== Xenopus tropicalis pc.1 (Pyruvate carboxylase) [A0A6I8SN43] ==

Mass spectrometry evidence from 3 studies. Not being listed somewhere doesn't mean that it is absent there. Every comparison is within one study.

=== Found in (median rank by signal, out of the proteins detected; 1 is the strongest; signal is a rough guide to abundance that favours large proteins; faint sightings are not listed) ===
- embryo — #40 of 1900 (1 study)
- toe tip with claw — #190 of 2100 (1 study)
- toe tip — #210 of 2300 (1 study)
- back skin — #240 of 2100 (1 study)

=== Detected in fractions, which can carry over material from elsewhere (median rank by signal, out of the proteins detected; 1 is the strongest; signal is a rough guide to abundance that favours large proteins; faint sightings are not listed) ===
- skin, stratum corneum — #110 of 1200 (1 study)